cos – Kinesin-like protein costa, Drosophila melanogaster

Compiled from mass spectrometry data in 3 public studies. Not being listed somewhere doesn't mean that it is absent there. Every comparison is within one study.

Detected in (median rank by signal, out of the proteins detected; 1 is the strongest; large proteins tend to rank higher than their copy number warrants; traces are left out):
- S2R+ cells [#2200 of 4200 (1 study)]
- head [#2700 of 5300 (1 study)]

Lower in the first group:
- salm knockdown vs wild type [indirect flight muscles of adult Drosophila melanogaster]: 8.3-fold (n=2)

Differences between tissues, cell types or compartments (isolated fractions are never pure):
- jump muscle vs flight muscle [Drosophila melanogaster]: 26-fold lower (n=2)